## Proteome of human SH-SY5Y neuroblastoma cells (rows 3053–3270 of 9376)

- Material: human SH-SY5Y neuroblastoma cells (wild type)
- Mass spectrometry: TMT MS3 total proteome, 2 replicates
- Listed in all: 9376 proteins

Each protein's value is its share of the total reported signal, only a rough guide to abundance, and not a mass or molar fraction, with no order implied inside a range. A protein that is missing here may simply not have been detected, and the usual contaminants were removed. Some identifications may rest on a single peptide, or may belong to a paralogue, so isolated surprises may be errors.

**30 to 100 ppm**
- Acetoacetyl-CoA synthetase (AACS)
- Phosphatidylcholine translocator ABCB4 (ABCB4)
- Acetyl-coenzyme A synthetase, cytoplasmic (ACSS2)
- Actin-related protein 3B (ACTR3B)
- Actin-related protein 8 (ACTR8)
- Activity-dependent neuroprotector homeobox protein 2 (ADNP2)
- 2-aminoethanethiol dioxygenase (ADO)
- Arf-GAP domain and FG repeat-containing protein 1 (AGFG1)
- RNA demethylase ALKBH5 (ALKBH5)
- Anaphase-promoting complex subunit 2 (ANAPC2)
- Anillin (ANLN)
- MICOS complex subunit MIC27 (APOOL)
- DCC-interacting protein 13-beta (APPL2)
- Cotranscriptional regulator ARB2A (ARB2A)
- ADP-ribosylation factor 4 (ARF4)
- Armadillo repeat-containing protein 1 (ARMC1)
- Armadillo repeat-containing X-linked protein 2 (ARMCX2)
- Arf-GAP with SH3 domain, ANK repeat and PH domain-containing protein 2 (ASAP2)
- Aspartyl/asparaginyl beta-hydroxylase (ASPH)
- Calcium-transporting ATPase type 2C member 1 (ATP2C1)
- Methylglutaconyl-CoA hydratase, mitochondrial (AUH)
- Beta-1,3-glucosyltransferase (B3GLCT)
- BAG family molecular chaperone regulator 2 (BAG2)
- BAR/IMD domain-containing adapter protein 2 (BAIAP2)
- B-cell receptor-associated protein 29 (BCAP29)
- B-cell CLL/lymphoma 7 protein family member A (BCL7A)
- Serine/threonine-protein kinase B-raf (BRAF)
- Soluble calcium-activated nucleotidase 1 (CANT1)
- Calpain-2 catalytic subunit (CAPN2)
- Coiled-coil and C2 domain-containing protein 1A (CC2D1A)
- Cyclin-T2 (CCNT2)
- Pre-mRNA-processing factor 17 (CDC40)
- CDK5 regulatory subunit-associated protein 3 (CDK5RAP3)
- CUGBP Elav-like family member 2 (CELF2)
- Centromere protein I (CENPI)
- Chromatin assembly factor 1 subunit A (CHAF1A)
- MICOS complex subunit MIC25 (CHCHD6)
- Charged multivesicular body protein 4a (CHMP4A)
- N-chimaerin (CHN1)
- CDGSH iron-sulfur domain-containing protein 1 (CISD1)
- N-acylneuraminate cytidylyltransferase (CMAS)
- Protein canopy homolog 4 (CNPY4)
- Conserved oligomeric Golgi complex subunit 3 (COG3)
- COMM domain-containing protein 9 (COMMD9)
- Cytokine receptor-like factor 3 (CRLF3)
- Cleavage stimulation factor subunit 2 (CSTF2)
- Cathepsin B (CTSB)
- Cytochrome b5 (CYB5A)
- Dephospho-CoA kinase domain-containing protein (DCAKD)
- Dynactin subunit 6 (DCTN6)
- 2,4-dienoyl-CoA reductase [(3E)-enoyl-CoA-producing], mitochondrial (DECR1)
- Protein delta homolog 1 (DLK1)
- Dystrophin (DMD)
- Dual specificity protein phosphatase 12 (DUSP12)
- EH domain-containing protein 4 (EHD4)
- ER membrane protein complex subunit 3 (EMC3)
- Enolase-phosphatase E1 (ENOPH1)
- Alpha-endosulfine (ENSA)
- Erlin-2 (ERLIN2)
- Persulfide dioxygenase ETHE1, mitochondrial (ETHE1)
- Exocyst complex component 6 (EXOC6)
- Exosome complex component RRP4 (EXOSC2)
- Exosome complex component RRP41 (EXOSC4)
- Exosome complex component RRP46 (EXOSC5)
- Acyl-CoA 6-desaturase (FADS2)
- Protein FAM210A (FAM210A)
- Protein FAM221A (FAM221A)
- Protein FAM50A (FAM50A)
- Protein FAM98A (FAM98A)
- Mitochondrial fission 1 protein (FIS1)
- FLYWCH family member 2 (FLYWCH2)
- FAD-dependent oxidoreductase domain-containing protein 1 (FOXRED1)
- FSD1-like protein (FSD1L)
- Ferritin light chain (FTL)
- Plasma alpha-L-fucosidase (FUCA2)
- 1,4-alpha-glucan-branching enzyme (GBE1)
- GTP cyclohydrolase 1 (GCH1)
- Mannose-1-phosphate guanylyltransferase regulatory subunit alpha (GMPPA)
- Guanine nucleotide-binding protein subunit alpha-12 (GNA12)
- GPALPP motifs-containing protein 1 (GPALPP1)
- General transcription factor IIE subunit 1 (GTF2E1)
- HEAT repeat-containing protein 5B (HEATR5B)
- Homocysteine-responsive endoplasmic reticulum-resident ubiquitin-like domain member 1 protein (HERPUD1)
- Heterogeneous nuclear ribonucleoprotein H2 (HNRNPH2)
- Heat shock 70 kDa protein 13 (HSPA13)
- Hsp70-binding protein 1 (HSPBP1)
- Intraflagellar transport protein 25 homolog (IFT25)
- Importin-8 (IPO8)
- IQ motif and SEC7 domain-containing protein 1 (IQSEC1)
- Insulin receptor substrate 2 (IRS2)
- Inositol 1,4,5-trisphosphate-gated calcium channel ITPR2 (ITPR2)
- Junction plakoglobin (JUP)
- Endoribonuclease LACTB2 (LACTB2)
- Inner nuclear membrane protein Man1 (LEMD3)
- Lysophosphatidylcholine acyltransferase 1 (LPCAT1)
- Leucine-rich repeat and WD repeat-containing protein 1 (LRWD1)
- Large subunit GTPase 1 homolog (LSG1)
- U6 snRNA-associated Sm-like protein LSm8 (LSM8)
- ADP-ribose glycohydrolase MACROD1 (MACROD1)
- Serine/threonine-protein kinase MARK1 (MARK1)
- Mitochondrial antiviral-signaling protein (MAVS)
- Multiple coagulation factor deficiency protein 2 (MCFD2)
- Methionine aminopeptidase 2 (METAP2)
- N(6)-adenosine-methyltransferase catalytic subunit METTL3 (METTL3)
- Mesoderm induction early response protein 1 (MIER1)
- Large ribosomal subunit protein mL54 (MRPL54)
- Small ribosomal subunit protein mS33 (MRPS33)
- Ribosome-recycling factor, mitochondrial (MRRF)
- Microtubule cross-linking factor 2 (MTCL2)
- Mitochondrial fission regulator 1-like (MTFR1L)
- MYG1 exonuclease (MYG1)
- Myosin light polypeptide 6 (MYL6)
- NAD kinase 2, mitochondrial (NADK2)
- Beta-soluble NSF attachment protein (NAPB)
- NADH dehydrogenase [ubiquinone] 1 alpha subcomplex subunit 5 (NDUFA5)
- NADH dehydrogenase [ubiquinone] 1 alpha subcomplex subunit 7 (NDUFA7)
- NADH dehydrogenase [ubiquinone] iron-sulfur protein 7, mitochondrial (NDUFS7)
- Negative elongation factor A (NELFA)
- Na(+)/H(+) exchange regulatory cofactor NHE-RF2 (NHERF2)
- Nucleoside diphosphate kinase A (NME1)
- NPC intracellular cholesterol transporter 1 (NPC1)
- Nuclear receptor subfamily 2 group C member 2 (NR2C2)
- Kinetochore-associated protein NSL1 homolog (NSL1)
- Cancer-related nucleoside-triphosphatase (NTPCR)
- FMR1-interacting protein NUFIP2 (NUFIP2)
- Protein numb homolog (NUMB)
- Protein OS-9 (OS9)
- tRNA N6-adenosine threonylcarbamoyltransferase, mitochondrial (OSGEPL1)
- Platelet-activating factor acetylhydrolase IB subunit alpha2 (PAFAH1B2)
- Serine/threonine-protein kinase PAK 4 (PAK4)
- Protein PAXX (PAXX)
- Glucose 1,6-bisphosphate synthase (PGM2L1)
- Phosphatidylinositol 4-kinase beta (PI4KB)
- Phosphoinositide 3-kinase regulatory subunit 4 (PIK3R4)
- Protein PML (PML)
- DNA polymerase delta subunit 3 (POLD3)
- DNA-directed RNA polymerases I and III subunit RPAC2 (POLR1D)
- DNA-directed RNA polymerase I subunit RPA49 (POLR1E)
- Peptidyl-prolyl cis-trans isomerase-like 4 (PPIL4)
- Phostensin (PPP1R18)
- Protein phosphatase 3 catalytic subunit alpha (PPP3CA)
- Serine/threonine-protein phosphatase 4 regulatory subunit 1 (PPP4R1)
- Serine/threonine-protein phosphatase 4 regulatory subunit 3B (PPP4R3B)
- cAMP-dependent protein kinase catalytic subunit beta (PRKACB)
- Prostaglandin F2 receptor negative regulator (PTGFRN)
- Tyrosine-protein phosphatase non-receptor type 9 (PTPN9)
- Ras-related protein Rab-22A (RAB22A)
- Ras-related protein Rab-39A (RAB39A)
- Ras-related protein Rab-39B (RAB39B)
- Rab GTPase-activating protein 1-like (RABGAP1L)
- Ran-binding protein 6 (RANBP6)
- Ras-associated and pleckstrin homology domains-containing protein 1 (RAPH1)
- Ras GTPase-activating protein 4 (RASA4)
- Putative RNA-binding protein 15B (RBM15B)
- REST corepressor 2 (RCOR2)
- Retinol dehydrogenase 13 (RDH13)
- Rho-related GTP-binding protein RhoG (RHOG)
- RAD50-interacting protein 1 (RINT1)
- Protein S100-A6 (S100A6)
- Secernin-3 (SCRN3)
- Protein transport protein Sec23A (SEC23A)
- Probable helicase senataxin (SETX)
- Endophilin-B1 (SH3GLB1)
- SH3 and PX domain-containing protein 2A (SH3PXD2A)
- ADP/ATP translocase 4 (SLC25A31)
- Sodium bicarbonate cotransporter 3 (SLC4A7)
- Sodium/calcium exchanger 2 (SLC8A2)
- Sarcolemmal membrane-associated protein (SLMAP)
- Mothers against decapentaplegic homolog 2 (SMAD2)
- Mothers against decapentaplegic homolog 4 (SMAD4)
- Nonsense-mediated mRNA decay factor SMG8 (SMG8)
- Sphingomyelin phosphodiesterase 4 (SMPD4)
- Sorting nexin-9 (SNX9)
- Son of sevenless homolog 1 (SOS1)
- Kinetochore protein Spc25 (SPC25)
- Serine/threonine-protein kinase 24 (STK24)
- Synaptojanin-2-binding protein (SYNJ2BP)
- Synergin gamma (SYNRG)
- Synaptophysin (SYP)
- Transcriptional adapter 3 (TADA3)
- Transcription initiation factor TFIID subunit 9 (TAF9)
- Protein TASOR 2 (TASOR2)
- TBC1 domain family member 10B (TBC1D10B)
- TBC1 domain family member 22A (TBC1D22A)
- TBC1 domain family member 24 (TBC1D24)
- F-box-like/WD repeat-containing protein TBL1X (TBL1X)
- Ribosome quality control complex subunit TCF25 (TCF25)
- Tudor domain-containing protein 3 (TDRD3)
- Protein TFG (TFG)
- Mitochondrial import inner membrane translocase subunit Tim21 (TIMM21)
- Mitochondrial import inner membrane translocase subunit TIM50 (TIMM50)
- Mitochondrial import inner membrane translocase subunit Tim8 B (TIMM8B)
- Complex I assembly factor TIMMDC1, mitochondrial (TIMMDC1)
- Transmembrane 9 superfamily member 2 (TM9SF2)
- Protein TMED8 (TMED8)
- Transmembrane protein 192 (TMEM192)
- Tropomodulin-3 (TMOD3)
- Trafficking protein particle complex subunit 3 (TRAPPC3)
- Twinfilin-2 (TWF2)
- Thioredoxin reductase 2, mitochondrial (TXNRD2)
- Ubiquitin-conjugating enzyme E2 G1 (UBE2G1)
- Ubiquitin-conjugating enzyme E2 L3 (UBE2L3)
- Ubiquitin-conjugating enzyme E2 T (UBE2T)
- UBX domain-containing protein 6 (UBXN6)
- Uridine-cytidine kinase 2 (UCK2)
- Ubiquitin carboxyl-terminal hydrolase 19 (USP19)
- Spermatogenesis-defective protein 39 homolog (VIPAS39)
- Vacuolar protein sorting-associated protein 26B (VPS26B)
- Vesicle transport through interaction with t-SNAREs homolog 1B (VTI1B)
- WD repeat-containing protein 19 (WDR19)
- WD repeat-containing protein 46 (WDR46)
- WD repeat-containing protein 7 (WDR7)
- WD repeat-containing protein 75 (WDR75)
- WD repeat-containing protein 91 (WDR91)
- YTH domain-containing family protein 1 (YTHDF1)
- Zinc finger homeobox protein 3 (ZFHX3)
- E3 SUMO-protein ligase ZNF451 (ZNF451)
- Zinc finger protein 618 (ZNF618)